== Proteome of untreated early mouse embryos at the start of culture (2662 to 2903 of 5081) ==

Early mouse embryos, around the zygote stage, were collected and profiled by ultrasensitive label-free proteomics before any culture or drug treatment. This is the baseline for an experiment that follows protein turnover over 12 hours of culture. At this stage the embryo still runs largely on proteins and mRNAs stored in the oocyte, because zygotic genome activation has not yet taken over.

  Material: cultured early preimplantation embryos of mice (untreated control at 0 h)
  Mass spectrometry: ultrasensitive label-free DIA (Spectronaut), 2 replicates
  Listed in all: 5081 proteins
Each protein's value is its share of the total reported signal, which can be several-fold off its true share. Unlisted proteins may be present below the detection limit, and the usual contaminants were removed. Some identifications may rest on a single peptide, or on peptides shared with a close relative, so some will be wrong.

Rank,Gene name,Accession,Protein name,Share (ppm)
2662,Atg7,Q9D906,Ubiquitin-like modifier-activating enzyme ATG7,20
2663,Gorasp2,Q99JX3,Golgi reassembly-stacking protein 2,20
2664,Maea,Q4VC33,E3 ubiquitin-protein transferase MAEA,20
2665,Hbs1l,Q69ZS7,HBS1-like protein,20
2666,Ppp4c,P97470,Serine/threonine-protein phosphatase 4 catalytic subunit,20
2667,Plpp3,Q99JY8,Phospholipid phosphatase 3,20
2668,Serpinb6,Q60854,Serpin B6,20
2669,Emc2,Q9CRD2,ER membrane protein complex subunit 2,20
2670,Dhx36,Q8VHK9,ATP-dependent DNA/RNA helicase DHX36,20
2671,Nup188,Q6ZQH8,Nucleoporin NUP188,20
2672,Adprs,Q8CG72,ADP-ribosylhydrolase ARH3,20
2673,Tmem169,Q8BG50,Transmembrane protein 169,20
2674,Pals2,Q9JLB0,Protein PALS2,20
2675,Ppp3cb,P48453,Serine/threonine-protein phosphatase 2B catalytic subunit beta isoform,20
2676,Luc7l2,Q7TNC4,Putative RNA-binding protein Luc7-like 2,20
2677,Ghitm,Q91VC9,Growth hormone-inducible transmembrane protein,20
2678,Tma7,Q8K003,Translation machinery-associated protein 7,20
2679,Cep164,Q5DU05,Centrosomal protein of 164 kDa,20
2680,Klhl9,Q6ZPT1,Kelch-like protein 9,20
2681,Pfkp,Q9WUA3,"ATP-dependent 6-phosphofructokinase, platelet type",20
2682,Fbxo40,P62932,F-box only protein 40,20
2683,Sfr1,Q8BP27,Swi5-dependent recombination DNA repair protein 1 homolog,20
2684,Golga2,Q921M4,Golgin subfamily A member 2,20
2685,Sdcbp,O08992,Syntenin-1,20
2686,Xpo5,Q924C1,Exportin-5,20
2687,Faim,Q9WUD8,Fas apoptotic inhibitory molecule 1,20
2688,Tvp23b,Q9D8T4,Golgi apparatus membrane protein TVP23 homolog B,20
2689,Smarcd2,Q99JR8,SWI/SNF-related matrix-associated actin-dependent regulator of chromatin subfamily D member 2,20
2690,Nipsnap3b,Q9CQE1,Protein NipSnap homolog 3B,20
2691,Bzw1,Q9CQC6,eIF5-mimic protein 2,20
2692,Fyco1,Q8VDC1,FYVE and coiled-coil domain-containing protein 1,20
2693,Sympk,Q80X82,Symplekin,20
2694,Chd1l,Q9CXF7,Chromodomain-helicase-DNA-binding protein 1-like,20
2695,Trappc2,Q9CQP2,Trafficking protein particle complex subunit 2,19
2696,Tubb3,Q9ERD7,Tubulin beta-3 chain,19
2697,Asap1,Q9QWY8,"Arf-GAP with SH3 domain, ANK repeat and PH domain-containing protein 1",19
2698,Ccdc134,Q8C7V8,Coiled-coil domain-containing protein 134,19
2699,Tubb1,A2AQ07,Tubulin beta-1 chain,19
2700,Ndufa5,Q9CPP6,NADH dehydrogenase [ubiquinone] 1 alpha subcomplex subunit 5,19
2701,Pym1,Q8CHP5,Partner of Y14 and mago,19
2702,Tmem59,Q9QY73,Transmembrane protein 59,19
2703,Fbxo28,Q8BIG4,F-box only protein 28,19
2704,Ngef,Q8CHT1,Ephexin-1,19
2705,Eefsec,Q9JHW4,Selenocysteine-specific elongation factor,19
2706,Kdsr,Q6GV12,3-ketodihydrosphingosine reductase,19
2707,Ado,Q6PDY2,2-aminoethanethiol dioxygenase,19
2708,Pnn,O35691,Pinin,19
2709,Arfgap3,Q9D8S3,ADP-ribosylation factor GTPase-activating protein 3,19
2710,Agpat5,Q9D1E8,1-acyl-sn-glycerol-3-phosphate acyltransferase epsilon,19
2711,Naa38,Q9D2U5,"N-alpha-acetyltransferase 38, NatC auxiliary subunit",19
2712,Sri,Q6P069,Sorcin,19
2713,Rangap1,P46061,Ran GTPase-activating protein 1,19
2714,Iscu,Q9D7P6,Iron-sulfur cluster assembly enzyme ISCU,19
2715,Rrp15,Q9CYX7,RRP15-like protein,19
2716,Rcn2,Q8BP92,Reticulocalbin-2,19
2717,Pard3,Q99NH2,Partitioning defective 3 homolog,19
2718,Cpox,P36552,"Oxygen-dependent coproporphyrinogen-III oxidase, mitochondrial",19
2719,Anxa2,P07356,Annexin A2,19
2720,Manf,Q9CXI5,Mesencephalic astrocyte-derived neurotrophic factor,19
2721,Zfyve19,Q9DAZ9,Abscission/NoCut checkpoint regulator,19
2722,Bcl2l1,Q64373,Bcl-2-like protein 1,19
2723,Gtsf1,Q9DAN6,Gametocyte-specific factor 1,19
2724,Hdgfl2,Q3UMU9,Hepatoma-derived growth factor-related protein 2,19
2725,Svip,Q3UZP4,Small VCP/p97-interacting protein,19
2726,Vcpkmt,Q8C436,Protein N-lysine methyltransferase METTL21D,19
2727,Phf1,Q9Z1B8,PHD finger protein 1,19
2728,Lin7c,O88952,Protein lin-7 homolog C,19
2729,Piwil2,Q8CDG1,Piwi-like protein 2,19
2730,Spcs3,Q6ZWQ7,Signal peptidase complex subunit 3,19
2731,Ppa2,Q91VM9,"Inorganic pyrophosphatase 2, mitochondrial",19
2732,Ncaph,Q8C156,Condensin complex subunit 2,19
2733,Cep55,Q8BT07,Centrosomal protein of 55 kDa,19
2734,Ap2a2,P17427,AP-2 complex subunit alpha-2,19
2735,Glt8d1,Q6NSU3,Glycosyltransferase 8 domain-containing protein 1,19
2736,Sap25,Q1EHW4,Histone deacetylase complex subunit SAP25,19
2737,Siah2,Q06986,E3 ubiquitin-protein ligase SIAH2,19
2738,Nanos2,P60322,Nanos homolog 2,19
2739,Mbtd1,Q6P5G3,MBT domain-containing protein 1,19
2740,Nup85,Q8R480,Nuclear pore complex protein Nup85,19
2741,Dusp14,Q9JLY7,Dual specificity protein phosphatase 14,19
2742,Pcgf1,Q8R023,Polycomb group RING finger protein 1,19
2743,Slc25a11,Q9CR62,Mitochondrial 2-oxoglutarate/malate carrier protein,19
2744,Brap,Q99MP8,BRCA1-associated protein,19
2745,Txnrd2,Q9JLT4,"Thioredoxin reductase 2, mitochondrial",19
2746,Mrps34,Q9JIK9,Small ribosomal subunit protein mS34,19
2747,Spc24,Q9D083,Kinetochore protein Spc24,19
2748,Ddrgk1,Q80WW9,DDRGK domain-containing protein 1,19
2749,Icmt,Q9EQK7,Protein-S-isoprenylcysteine O-methyltransferase,19
2750,Ppfibp2,O35711,Liprin-beta-2,19
2751,Atxn2,O70305,Ataxin-2,18
2752,Dgke,Q9R1C6,Diacylglycerol kinase epsilon,18
2753,Aurka,P97477,Aurora kinase A,18
2754,Gtf2b,P62915,Transcription initiation factor IIB,18
2755,Gnai1,B2RSH2,Guanine nucleotide-binding protein G(i) subunit alpha-1,18
2756,Ppp2r2a,Q6P1F6,Serine/threonine-protein phosphatase 2A 55 kDa regulatory subunit B alpha isoform,18
2757,Snrpf,P62307,Small nuclear ribonucleoprotein F,18
2758,Npm1,Q61937,Nucleophosmin,18
2759,Ccdc12,Q8R344,Coiled-coil domain-containing protein 12,18
2760,Rbm17,Q8JZX4,Splicing factor 45,18
2761,Abcb9,Q9JJ59,ABC-type oligopeptide transporter ABCB9,18
2762,Sap18,O55128,Histone deacetylase complex subunit SAP18,18
2763,Lamtor5,Q9D1L9,Ragulator complex protein LAMTOR5,18
2764,Tmed2,Q9R0Q3,Transmembrane emp24 domain-containing protein 2,18
2765,Nudcd3,Q8R1N4,NudC domain-containing protein 3,18
2766,Tpm1,P58771,Tropomyosin alpha-1 chain,18
2767,Thoc3,Q8VE80,THO complex subunit 3,18
2768,Cdc37l1,Q9CZP7,Hsp90 co-chaperone Cdc37-like 1,18
2769,Rtn4ip1,Q924D0,"NAD(P)H oxidoreductase RTN4IP1, mitochondrial",18
2770,Wapl,Q65Z40,Wings apart-like protein homolog,18
2771,Vps52,Q8C754,Vacuolar protein sorting-associated protein 52 homolog,18
2772,Palld,Q9ET54,Palladin,18
2773,Nudt17,Q9CWD3,m7GpppN-mRNA hydrolase NUDT17,18
2774,Bcap31,Q61335,B-cell receptor-associated protein 31,18
2775,Rubcn,Q80U62,Run domain Beclin-1-interacting and cysteine-rich domain-containing protein,18
2776,Gnpat,P98192,Dihydroxyacetone phosphate acyltransferase,18
2777,Stk4,Q9JI11,Serine/threonine-protein kinase 4,18
2778,Ifrd1,P19182,Interferon-related developmental regulator 1,18
2779,Poldip2,Q91VA6,Polymerase delta-interacting protein 2,18
2780,Fbxl19,Q6PB97,F-box/LRR-repeat protein 19,18
2781,Btrc,Q3ULA2,F-box/WD repeat-containing protein 1A,18
2782,Rhbdd1,Q8BHC7,Rhomboid-related protein 4,18
2783,Ctsb,P10605,Cathepsin B,18
2784,Abhd6,Q8R2Y0,Monoacylglycerol lipase ABHD6,18
2785,Caprin1,Q60865,Caprin-1,18
2786,Ergic3,Q9CQE7,Endoplasmic reticulum-Golgi intermediate compartment protein 3,18
2787,Chmp1b2,Q9CQD4,Charged multivesicular body protein 1B2,18
2788,Cd36,Q08857,Platelet glycoprotein 4,18
2789,Sdhc,Q9CZB0,"Succinate dehydrogenase cytochrome b560 subunit, mitochondrial",18
2790,Trappc9,Q3U0M1,Trafficking protein particle complex subunit 9,18
2791,Armc6,Q8BNU0,Armadillo repeat-containing protein 6,18
2792,Tom1l1,Q923U0,TOM1-like protein 1,18
2793,Agps,Q8C0I1,"Alkyldihydroxyacetonephosphate synthase, peroxisomal",18
2794,Shb,Q6PD21,SH2 domain-containing adapter protein B,18
2795,Rbm39,Q8VH51,RNA-binding protein 39,18
2796,Rnf4,Q9QZS2,E3 ubiquitin-protein ligase RNF4,18
2797,Galk2,Q68FH4,N-acetylgalactosamine kinase,18
2798,Morc3,F7BJB9,MORC family CW-type zinc finger protein 3,18
2799,Prep,Q9QUR6,Prolyl endopeptidase,18
2800,Q9CRC3,Q9CRC3,UPF0235 protein C15orf40 homolog,18
2801,Bicd2,Q921C5,Protein bicaudal D homolog 2,18
2802,Becn1,O88597,Beclin-1,18
2803,Ilkap,Q8R0F6,Integrin-linked kinase-associated serine/threonine phosphatase 2C,18
2804,Vps53,Q8CCB4,Vacuolar protein sorting-associated protein 53 homolog,18
2805,Zc2hc1a,Q8BJH1,Zinc finger C2HC domain-containing protein 1A,18
2806,Ccdc14,Q8K2J4,Coiled-coil domain-containing protein 14,18
2807,Myh14,Q6URW6,Myosin-14,18
2808,Rabggtb,P53612,Geranylgeranyl transferase type-2 subunit beta,18
2809,Fbf1,A2A870,Fas-binding factor 1,18
2810,Klhl12,Q8BZM0,Kelch-like protein 12,18
2811,Fdx1,P46656,"Adrenodoxin, mitochondrial",18
2812,Hpdl,Q8K248,4-hydroxyphenylpyruvate dioxygenase-like protein,18
2813,Lzic,Q8K3C3,Protein LZIC,18
2814,Fus,P56959,RNA-binding protein FUS,18
2815,Fbxo43,Q8CDI2,F-box only protein 43,18
2816,Ppp2cb,P62715,Serine/threonine-protein phosphatase 2A catalytic subunit beta isoform,18
2817,Txn,P10639,Thioredoxin,17
2818,Myog,P12979,Myogenin,17
2819,Trmt5,Q9D0C4,tRNA (guanine(37)-N(1))-methyltransferase,17
2820,Ndc80,Q9D0F1,Kinetochore protein NDC80 homolog,17
2821,Lsm8,Q6ZWM4,U6 snRNA-associated Sm-like protein LSm8,17
2822,Syap1,Q9D5V6,Synapse-associated protein 1,17
2823,Suco,Q8C341,SUN domain-containing ossification factor,17
2824,Rpap1,Q80TE0,RNA polymerase II-associated protein 1,17
2825,Camsap1,A2AHC3,Calmodulin-regulated spectrin-associated protein 1,17
2826,Agpat1,O35083,1-acyl-sn-glycerol-3-phosphate acyltransferase alpha,17
2827,Foxk1,P42128,Forkhead box protein K1,17
2828,Mtnd4,P03911,NADH-ubiquinone oxidoreductase chain 4,17
2829,Marchf6,Q6ZQ89,E3 ubiquitin-protein ligase MARCHF6,17
2830,Hint3,Q9CPS6,Adenosine 5'-monophosphoramidase HINT3,17
2831,Eef1akmt1,Q9CY45,EEF1A lysine methyltransferase 1,17
2832,Satb1,Q60611,DNA-binding protein SATB1,17
2833,Sts,P50427,Steryl-sulfatase,17
2834,Bdh1,Q80XN0,"D-beta-hydroxybutyrate dehydrogenase, mitochondrial",17
2835,Slain1,Q68FF7,SLAIN motif-containing protein 1,17
2836,Ppp4r2,Q0VGB7,Serine/threonine-protein phosphatase 4 regulatory subunit 2,17
2837,Scyl2,Q8CFE4,SCY1-like protein 2,17
2838,Rnf24,Q8BGI1,RING finger protein 24,17
2839,Cdc42se2,Q8BGH7,CDC42 small effector protein 2,17
2840,Tango2,P54797,Transport and Golgi organization 2 homolog,17
2841,Ska3,Q8C263,SKA complex subunit 3,17
2842,Elapor2,Q3UZV7,Endosome/lysosome-associated apoptosis and autophagy regulator family member 2,17
2843,Med4,Q9CQA5,Mediator of RNA polymerase II transcription subunit 4,17
2844,Tfe3,Q64092,Transcription factor E3,17
2845,B3galnt1,Q920V1,"UDP-GalNAc:beta-1,3-N-acetylgalactosaminyltransferase 1",17
2846,Trmt1,Q3TX08,tRNA (guanine(26)-N(2))-dimethyltransferase,17
2847,Map4k5,Q8BPM2,Mitogen-activated protein kinase kinase kinase kinase 5,17
2848,Mrpl18,Q9CQL5,Large ribosomal subunit protein uL18m,17
2849,Lmnb2,P21619,Lamin-B2,17
2850,Ssr4,Q62186,Translocon-associated protein subunit delta,17
2851,Anks1a,P59672,Ankyrin repeat and SAM domain-containing protein 1A,17
2852,Coq6,Q8R1S0,"Ubiquinone biosynthesis monooxygenase COQ6, mitochondrial",17
2853,Eif2b2,Q99LD9,Translation initiation factor eIF2B subunit beta,17
2854,Rpe,Q8VEE0,Ribulose-phosphate 3-epimerase,17
2855,Chp1,P61022,Calcineurin B homologous protein 1,17
2856,Rfc5,Q9D0F6,Replication factor C subunit 5,17
2857,Tmem33,Q9CR67,Transmembrane protein 33,17
2858,Pdlim2,Q8R1G6,PDZ and LIM domain protein 2,17
2859,Plekhf2,Q91WB4,Pleckstrin homology domain-containing family F member 2,17
2860,Wdr53,Q9DB94,WD repeat-containing protein 53,17
2861,Ppie,Q9QZH3,Peptidyl-prolyl cis-trans isomerase E,17
2862,Bloc1s5,Q8R015,Biogenesis of lysosome-related organelles complex 1 subunit 5,17
2863,Lsm5,P62322,U6 snRNA-associated Sm-like protein LSm5,17
2864,Wdr26,Q8C6G8,WD repeat-containing protein 26,17
2865,Macroh2a1,Q9QZQ8,Core histone macro-H2A.1,17
2866,Pdcd6,P12815,Programmed cell death protein 6,17
2867,Tsr2,Q8C8T8,Pre-rRNA-processing protein TSR2 homolog,17
2868,Clasp2,Q8BRT1,CLIP-associating protein 2,17
2869,Cnot10,Q8BH15,CCR4-NOT transcription complex subunit 10,17
2870,Bcl2l13,P59017,Bcl-2-like protein 13,17
2871,Tmem120a,Q8C1E7,Transmembrane protein 120A,16
2872,Mrpl22,Q8BU88,Large ribosomal subunit protein uL22m,16
2873,Hsf2bp,Q9D4G2,Heat shock factor 2-binding protein,16
2874,Herc4,Q6PAV2,Probable E3 ubiquitin-protein ligase HERC4,16
2875,H1-1,P43275,Histone H1.1,16
2876,Nol10,Q5RJG1,Nucleolar protein 10,16
2877,Gart,Q64737,Trifunctional purine biosynthetic protein adenosine-3,16
2878,Ube2j1,Q9JJZ4,Ubiquitin-conjugating enzyme E2 J1,16
2879,Cfap298,Q8BL95,Cilia- and flagella-associated protein 298,16
2880,Ddhd2,Q80Y98,Triacylglycerol hydrolase DDHD2,16
2881,Mrpl41,Q9CQN7,Large ribosomal subunit protein mL41,16
2882,Farp1,F8VPU2,"FERM, ARHGEF and pleckstrin domain-containing protein 1",16
2883,Tyw1,Q8BJM7,S-adenosyl-L-methionine-dependent tRNA 4-demethylwyosine synthase TYW1,16
2884,Cotl1,Q9CQI6,Coactosin-like protein,16
2885,Txlng,Q8BHN1,Gamma-taxilin,16
2886,Cdk11b,P24788,Cyclin-dependent kinase 11B,16
2887,Srrt,Q99MR6,Serrate RNA effector molecule homolog,16
2888,Pitpna,P53810,Phosphatidylinositol transfer protein alpha isoform,16
2889,Mid1,O70583,E3 ubiquitin-protein ligase Midline-1,16
2890,Nudt16l1,Q8VHN8,Tudor-interacting repair regulator protein,16
2891,Spg7,Q3ULF4,Mitochondrial inner membrane m-AAA protease component paraplegin,16
2892,Mob1b,Q8BPB0,MOB kinase activator 1B,16
2893,Chid1,Q922Q9,Chitinase domain-containing protein 1,16
2894,Ufsp2,Q99K23,Ufm1-specific protease 2,16
2895,Cmtm2b,Q9DAC0,CKLF-like MARVEL transmembrane domain-containing protein 2B,16
2896,Nek3,Q9R0A5,Serine/threonine-protein kinase Nek3,16
2897,Flot1,O08917,Flotillin-1,16
2898,Mrpl51,Q9CPY1,Large ribosomal subunit protein mL51,16
2899,Dop1a,Q8BL99,Protein DOP1A,16
2900,Lyrm9,Q3UN90,LYR motif-containing protein 9,16
2901,Mrpl40,Q9Z2Q5,Large ribosomal subunit protein mL40,16
2902,Cul5,Q9D5V5,Cullin-5,16
2903,Kcmf1,Q80UY2,E3 ubiquitin-protein ligase KCMF1,16